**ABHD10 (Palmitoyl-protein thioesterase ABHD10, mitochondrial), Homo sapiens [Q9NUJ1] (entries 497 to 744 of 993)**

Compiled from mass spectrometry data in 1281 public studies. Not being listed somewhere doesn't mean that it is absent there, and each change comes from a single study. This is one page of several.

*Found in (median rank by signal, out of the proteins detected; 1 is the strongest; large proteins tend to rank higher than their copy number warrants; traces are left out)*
seminal vesicle [#1100 of 1800 (1 study)]
high-grade glioma [#1500 of 3500 (2 studies, 1400 to 1600)]
frontal lobe [#1400 of 3000 (1 study)]
intermediate monocytes [#1700 of 4100 (1 study)]
subcutaneous adipose tissue [#1600 of 3600 (2 studies, 770 to 2400)]
cortical plate [#1300 of 2600 (1 study)]
thoracic aorta [#2100 of 6800 (1 study)]
bone marrow mesenchymal stromal cells [#1800 of 4800 (2 studies, 1800 to 1900)]
T cells [#1600 of 3900 (6 studies, 1300 to 1800)]
bile duct [#1800 of 4600 (1 study)]
U937 cells [#1900 of 5400 (6 studies, 1100 to 2300)]
platelets [#1500 of 3500 (5 studies, 900 to 2000)]
mitral valve [#1400 of 3000 (1 study)]
CuFi-5 cells [#1600 of 3700 (1 study)]
liver sinusoidal endothelial cells [#2200 of 6800 (1 study)]
dental pulp stem cells [#1700 of 4400 (1 study)]
CD4+ CAR-T cells [#1900 of 5100 (1 study)]
SK-N-BE(2) cells [#2100 of 6600 (2 studies, 1500 to 2800)]
UPMD2 cells [#1500 of 3200 (1 study)]
AGS cells [#1900 of 5300 (3 studies, 1300 to 2600)]
pancreatic tumor epithelium [#1500 of 3200 (1 study)]
liver spheroids [#2000 of 5900 (1 study)]
CaOV3 cells [#1900 of 5000 (1 study)]
iPSC-derived podocytes [#1500 of 3400 (1 study)]
melanoma [#2300 of 7300 (3 studies, 2100 to 3200)]
SF188 cells [#1400 of 2800 (1 study)]
CD4+ T cells [#2300 of 7700 (3 studies, 1100 to 2900)]
fibroblasts (Homo sapiens with Human betaherpesvirus 5) [#2200 of 6900 (1 study)]
MRC-5 cells [#2100 of 5900 (1 study)]
cartilage chondrocytes [#1500 of 3100 (1 study)]
ERα-CALUX cells [#1800 of 4700 (1 study)]
MM.1S cells [#2100 of 5900 (7 studies, 1600 to 3400)]
keratinocytes [#1700 of 4200 (5 studies, 1500 to 3200)]
teratoma [#1600 of 3400 (1 study)]
ileum [#1600 of 3500 (1 study)]
MCF-7 cells [#2000 of 5400 (25 studies, middle half 1900 to 2500)]
HFFF-TERT fibroblasts (Homo sapiens with human cytomegalovirus) [#2100 of 5800 (1 study)]
dermal fibroblasts [#2100 of 5700 (8 studies, middle half 1700 to 2400)]
SH-SY5Y cells [#2300 of 7300 (14 studies, middle half 1800 to 3100)]
A1847 cells [#1800 of 4400 (1 study)]
urinary bladder [#1800 of 4600 (1 study)]
SUIT-2 cells [#1300 of 2300 (2 studies, 1200 to 1400)]
blood neutrophils [#1700 of 3800 (9 studies, middle half 1200 to 2300)]
cancer-associated fibroblasts [#2200 of 6700 (2 studies, 1100 to 3300)]
limbal epithelial stem cells [#1800 of 4100 (1 study)]
THP-1 macrophages [#1900 of 4900 (7 studies, 1500 to 2400)]
hTERT RPE-1 cells [#2300 of 7100 (3 studies, 2100 to 3100)]
Hs 766T cells [#1400 of 2700 (1 study)]
dermal microvascular endothelial cells [#2300 of 6700 (2 studies, 2200 to 2300)]
THP-1 cells [#2000 of 5500 (14 studies, middle half 1700 to 2700)]
pericytes (Homo sapiens with Human immunodeficiency virus 1 with Severe acute respiratory syndrome coronavirus 2) [#2200 of 6500 (1 study)]
skin-derived mast cells [#1800 of 4100 (1 study)]
pericytes (Homo sapiens with Severe acute respiratory syndrome coronavirus 2) [#2200 of 6500 (1 study)]
Caki-2 cells [#1600 of 3300 (1 study)]
nasal epithelium ALI culture [#1800 of 4300 (1 study)]
cytotrophoblast progenitor cells [#1500 of 2900 (1 study)]
carotid atherosclerotic plaque [#1900 of 4400 (1 study)]
TEX cells [#2300 of 6800 (1 study)]
LM3 cells [#2000 of 5300 (1 study)]
organotypic epidermis [#2300 of 6700 (1 study)]
skin [#1900 of 4700 (5 studies, 1700 to 2900)]
Caco-2 cells (Homo sapiens with Severe acute respiratory syndrome coronavirus 2) [#2000 of 5100 (4 studies, 1300 to 2400)]
tumor pericytes [#2100 of 5600 (1 study)]
iPSC-derived astrocytes (Homo sapiens with JC polyomavirus) [#2500 of 7600 (1 study)]
NUGC-4 cells [#1400 of 2300 (1 study)]
meibomian gland carcinoma cells [#1700 of 3800 (1 study)]
iPSC-derived cardioids [#1900 of 4600 (1 study)]
neutrophils [#1600 of 3200 (3 studies, 1500 to 2200)]
HD-MB03 cells [#1900 of 4300 (2 studies, 1800 to 2000)]
skin organoid epidermis [#2400 of 7100 (1 study)]
endothelial cells [#1900 of 4300 (1 study)]
LN-229 cells [#1500 of 2900 (1 study)]
LUHMES cells [#2000 of 4700 (2 studies, 1600 to 2400)]
RCC4 cells [#2300 of 6300 (1 study)]
Huh1 cells [#2200 of 5900 (2 studies, 2100 to 2300)]
circulating osteoprogenitor cells [#1600 of 2900 (1 study)]
olfactory mucosa [#1700 of 3300 (1 study)]
MCF7 and T47D cells [#2500 of 7400 (1 study)]
lymphoblastoid cells [#1800 of 3600 (2 studies, 1100 to 2400)]
OCI-AML3 cells [#1900 of 4300 (3 studies, 1500 to 2000)]
Calu-3 cells (Homo sapiens with Severe acute respiratory syndrome coronavirus 2) [#2500 of 7400 (4 studies, 1900 to 2600)]
B cells [#1400 of 2400 (2 studies, 1000 to 1900)]
trophectoderm stem cells [#1600 of 3000 (1 study)]
hepatic progenitor cells [#1700 of 3400 (1 study)]
LX-2 cells [#2500 of 7300 (2 studies, 1600 to 3400)]
pluripotent stem cells [#2200 of 5600 (1 study)]
luminal progenitor cells [#2300 of 5800 (1 study)]
AC16 cells [#2400 of 6500 (2 studies, 2300 to 2400)]
monocyte-derived dendritic cells [#1400 of 2100 (1 study)]
H1792 cells [#1600 of 2900 (1 study)]
embryonic stem cells [#2500 of 7200 (5 studies, 1700 to 4200)]
nasal epithelium ALI culture (Homo sapiens with Severe acute respiratory syndrome coronavirus 2) [#1900 of 4300 (1 study)]
MDA-MB-435 cells [#1300 of 2000 (1 study)]
blood platelets [#1300 of 1900 (3 studies, 1200 to 2200)]
femoral artery [#1800 of 3600 (1 study)]
WI-38 cells [#1500 of 2500 (1 study)]
dermal lymphatic endothelial cells [#2000 of 4600 (1 study)]
PANC-1 and stellate cell co-culture [#1300 of 2000 (1 study)]
H1975 cells [#1600 of 3000 (1 study)]
ES-2 cells [#2100 of 4800 (1 study)]
92-1 cells [#1600 of 2900 (1 study)]
tonsil [#1800 of 3600 (2 studies, 1400 to 2200)]
Ewing sarcoma cells [#2600 of 7300 (1 study)]
NCI-H838 cells [#1700 of 3100 (1 study)]
placenta [#1500 of 2500 (1 study)]
SK-HEP-1 cells [#1800 of 3600 (1 study)]
CFPAC-1 cells [#1400 of 2100 (1 study)]
ABC-1 cells [#1700 of 3300 (1 study)]
skeletal muscle fibers [#1400 of 2100 (2 studies)]
1BR3-hTERT cells [#2600 of 7400 (1 study)]
brain microvascular endothelial cells [#2100 of 4900 (5 studies, 2000 to 2300)]
breast tumor [#1900 of 4100 (7 studies, 800 to 2100)]
cardiac fibroblasts [#1700 of 3200 (2 studies, 1500 to 1900)]
olfactory neuroepithelial cells [#1600 of 2900 (1 study)]
ventricular zone [#1500 of 2600 (1 study)]
DU145 cells [#2400 of 6200 (2 studies, 2100 to 2700)]
143B cells [#2000 of 4500 (1 study)]
SK-OV-3 cells [#2000 of 4400 (4 studies, 1600 to 2400)]
ovarian carcinoma [#2000 of 4400 (1 study)]
H4 cells [#2200 of 5100 (1 study)]
skeletal muscle myotubes [#1800 of 3400 (2 studies, 1400 to 2200)]
OKF6/TERT1 cells [#2000 of 4100 (1 study)]
triple-negative breast cancer cells [#1500 of 2300 (1 study)]
NCI-H2030 cells [#2300 of 5600 (2 studies, 1700 to 2900)]
bronchial epithelial cells [#2100 of 4600 (2 studies, 1400 to 2800)]
NIH:OVCAR-3 cells [#2200 of 4900 (1 study)]
exocrine pancreas parenchyma [#1500 of 2500 (1 study)]
SW480 and SW620 cells [#1900 of 3700 (1 study)]
amnion [#1400 of 2100 (1 study)]
OMM2.5 cells [#1800 of 3400 (1 study)]
low-grade serous ovarian cancer cells [#1800 of 3400 (1 study)]
sonicate fluid [#1600 of 2700 (1 study)]
muscle-tendon tissue [#1700 of 3000 (1 study)]
colorectal adenoma [#2300 of 5200 (2 studies, 1300 to 3200)]
carotid artery [#1500 of 2200 (1 study)]
HAP1 cells [#2700 of 7100 (11 studies, middle half 1900 to 3300)]
epithelial cells [#1700 of 2900 (1 study)]
placental villi (Homo sapiens with Zika virus) [#1800 of 3200 (1 study)]
D283 Med cells [#3100 of 9600 (1 study)]
skin fibroblasts [#1900 of 3500 (5 studies, 1300 to 4700)]
kidney organoids [#2000 of 3800 (2 studies, 1900 to 2000)]
2102Ep cells [#1800 of 3200 (1 study)]
mesenchymal stem cells [#2300 of 5100 (4 studies, 880 to 3500)]
SCC61 cells [#1900 of 3300 (1 study)]
infrarenal aorta [#1600 of 2300 (1 study)]
KGN cells [#2100 of 4100 (3 studies, 1800 to 2200)]
iPSC-derived cardiomyocyte differentiation culture [#2200 of 4400 (1 study)]
placental villi [#1900 of 3200 (1 study)]
alveolar type 2 epithelial cells [#1700 of 2600 (1 study)]
podocytes [#1800 of 2900 (1 study)]
Tig120 fibroblasts [#2000 of 3500 (1 study)]
HFF cells infected with parasites (Toxoplasma gondii with Homo sapiens) [#2100 of 4000 (1 study)]
H460 cells [#2300 of 4800 (2 studies, 2000 to 2600)]
imBMEP-A cells [#2000 of 3500 (1 study)]
WPMY-1 cells [#1900 of 3100 (1 study)]
brainstem organoids [#1800 of 3000 (1 study)]
HFFF-TERT fibroblasts (Homo sapiens with Human betaherpesvirus 5) [#2800 of 7000 (2 studies, 2700 to 3000)]
RERF-LC-KJ cells [#1900 of 3300 (1 study)]
low-density neutrophils [#1900 of 3200 (1 study)]
SUM159PT cells [#2500 of 5600 (5 studies, 1800 to 2900)]
KCNR cells [#3200 of 8700 (1 study)]
HFFF-TERT fibroblasts [#2800 of 6900 (2 studies, 2100 to 3500)]
KMS-34 cells [#2300 of 4700 (1 study)]
HFFF-TERT fibroblasts (Homo sapiens with Vaccinia virus) [#2900 of 6900 (2 studies, 2200 to 3500)]
ARPE-19 cells [#2800 of 6600 (2 studies, 2600 to 2900)]
ovarian clear cell carcinoma cells [#2700 of 6100 (1 study)]
MEL202 R625G-DEG cells [#3100 of 7900 (1 study)]
NBL-S cells [#2200 of 3900 (1 study)]
A2780 cells [#2700 of 6100 (4 studies, 1400 to 3300)]
BeWo b30 cells [#2200 of 4000 (1 study)]
IGROV1 cells [#2500 of 5200 (1 study)]
OVSAHO cells [#2500 of 5000 (1 study)]
SK-BR-3 cells [#2300 of 4400 (2 studies, 2100 to 2600)]
IMR-32 cells [#2000 of 3200 (1 study)]
HLE-B3 cells [#2400 of 4600 (1 study)]
THP-1 cells (Homo sapiens with Mycobacterium marinum) [#1900 of 3100 (1 study)]
SNU-423 cells [#2900 of 6600 (1 study)]
naive pluripotent stem cells [#2300 of 4300 (1 study)]
OCI-AML2 cells [#2600 of 5200 (2 studies, 2000 to 3100)]
MDA-MB-231-LM2 cells [#2700 of 5600 (1 study)]
monocytes [#2000 of 3000 (3 studies, 1000 to 2400)]
iPS cells [#2200 of 3800 (4 studies, 2000 to 2600)]
NCI-H929 cells [#3300 of 8500 (1 study)]
renal proximal tubular epithelial cells [#3100 of 7500 (1 study)]
CHLA-266 cells [#1900 of 2700 (1 study)]
3D bone model [#2100 of 3300 (1 study)]
stem cell-derived cerebral organoids [#2700 of 5600 (1 study)]
HBEC3-KT cells [#2500 of 4600 (1 study)]
pancreatic cancer cells [#2900 of 6300 (3 studies, 1100 to 3100)]
Flp-In 293 cells [#3200 of 7700 (1 study)]
OCI-Ly1 cells [#3300 of 7900 (1 study)]
T2 cells [#2500 of 4700 (1 study)]
Mast97 cells [#3400 of 8700 (1 study)]
colon submucosa/wall [#2000 of 3000 (1 study)]
DAOY cells [#2800 of 5900 (2 studies, 2400 to 3300)]
tumor [#2900 of 6200 (1 study)]
MAST109 cells [#3500 of 8700 (1 study)]
JSQ-3 cells [#2100 of 3300 (1 study)]
renal proximal tubular epithelial cells (Homo sapiens with BK polyomavirus) [#3200 of 7500 (1 study)]
pleura [#2800 of 5500 (1 study)]
K562 cells [#3100 of 7000 (15 studies, middle half 2600 to 3300)]
SD-1 cells [#2800 of 5700 (1 study)]
HaCaT cells (Homo sapiens with Human alphaherpesvirus 1) [#2900 of 5800 (1 study)]
NCI-H1568 cells [#3200 of 7200 (1 study)]
coronary artery smooth muscle cells [#2300 of 3600 (2 studies, 2000 to 2600)]
bone marrow mesenchymal progenitor cells [#2300 of 3500 (1 study)]
pancreatic stroma [#2800 of 5300 (1 study)]
neuroblastoma cells [#2400 of 3800 (1 study)]
ChiPS4 cells [#2400 of 3900 (1 study)]
H1299 cells [#3300 of 7300 (3 studies, 2600 to 3700)]
neuroepithelial stem cells [#2200 of 3200 (1 study)]
JJN-3 cells [#3600 of 8400 (1 study)]
epidermis of skin equivalent [#2400 of 3700 (1 study)]
trophectoderm-like cells [#3700 of 8600 (1 study)]
urothelial cells (Homo sapiens with BK polyomavirus) [#3500 of 7500 (1 study)]
SeAx cells [#2400 of 3500 (1 study)]
OE33 cells [#2700 of 4600 (2 studies, 2500 to 2900)]
urothelial cells [#3500 of 7500 (1 study)]
HMy2.C1R cells [#3600 of 7700 (1 study)]
bronchial epithelial cells (Homo sapiens with Severe acute respiratory syndrome coronavirus 2) [#3000 of 5400 (1 study)]
urothelial tumoroids [#2500 of 3800 (1 study)]
HK-2 cells (Homo sapiens with Severe acute respiratory syndrome coronavirus 2) [#2700 of 4300 (1 study)]
cultured breast cell line [#3400 of 6900 (1 study)]
cholangiocytes [#3500 of 7500 (1 study)]
metastatic pancreatic ductal adenocarcinoma tumor [#3400 of 7000 (1 study)]
EGI-1 cells [#3100 of 5800 (1 study)]
NLF cells [#2500 of 3600 (1 study)]
QH cells [#2500 of 3500 (1 study)]
KM12 cells [#3400 of 6700 (1 study)]
aortic smooth muscle cells [#3100 of 5300 (1 study)]
bronchial epithelial cells (Homo sapiens with Severe acute respiratory syndrome-related coronavirus) [#3100 of 5400 (1 study)]
foreskin fibroblasts [#3100 of 5100 (2 studies, 1600 to 4500)]
bronchoalveolar lavage fluid [#2900 of 4600 (1 study)]
cancer cell lines [#3600 of 6900 (2 studies, 2700 to 4500)]
bone marrow mesenchymal stem cells [#3300 of 5500 (2 studies, 2600 to 4000)]
giant cell tumor of bone cells [#3700 of 7000 (1 study)]
AC16 cells (Homo sapiens with Severe acute respiratory syndrome coronavirus 2) [#3000 of 4400 (1 study)]
BJ-5ta cells [#3600 of 6400 (1 study)]
fibroblasts (Homo sapiens with Murine respirovirus) [#3800 of 7300 (1 study)]
osteoblasts [#3900 of 7100 (1 study)]
SK-N-SH cells (Homo sapiens with Severe acute respiratory syndrome coronavirus 2) [#3100 of 4600 (1 study)]
Burkitt lymphoma tumor [#3300 of 4900 (1 study)]
pelvis bone marrow [#3600 of 5500 (1 study)]
osteosarcoma cells [#4200 of 7100 (1 study)]
embryoid bodies [#4200 of 7200 (1 study)]
HEL cells [#3800 of 5500 (1 study)]
HFFF2 cells (Homo sapiens with Human betaherpesvirus 5) [#4300 of 6800 (1 study)]
LM2 cells [#4500 of 7400 (1 study)]